# Putative membrane fusion protein (BT_2251) in Bacteroides thetaiotaomicron [Q8A5I8]

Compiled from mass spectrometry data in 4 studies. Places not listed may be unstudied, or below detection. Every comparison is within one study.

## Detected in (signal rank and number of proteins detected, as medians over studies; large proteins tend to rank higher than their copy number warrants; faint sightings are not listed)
- cultured cells (Bacteroides thetaiotaomicron with Agathobacter rectalis) — no. 840 of 2000 (1 study)
- cultured cells — no. 890 of 2000 (3 studies, 830 to 1000)

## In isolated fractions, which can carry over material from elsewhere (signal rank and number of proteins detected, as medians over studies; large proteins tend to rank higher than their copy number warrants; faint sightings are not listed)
- cultured cells, membranes — no. 490 of 3200 (1 study)

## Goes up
- Bacteroides thetaiotaomicron VPI-5482 cultures in minimal medium | yeast protein vs glucose as sole carbon source | 2.4x (n=3)

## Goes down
- whole cells of Bacteroides thetaiotaomicron VPI-5482 | BT1221 (G6PDH) deletion vs wild type | 3.2x (n=6)
- whole cells of Bacteroides thetaiotaomicron VPI-5482 | rokA (glucokinase) deletion vs wild type | 2.1x (n=5)
- whole cells of Bacteroides thetaiotaomicron VPI-5482 | rokA deletion in ppGpp0 background vs ppGpp0 alone | 1.5x (n=6)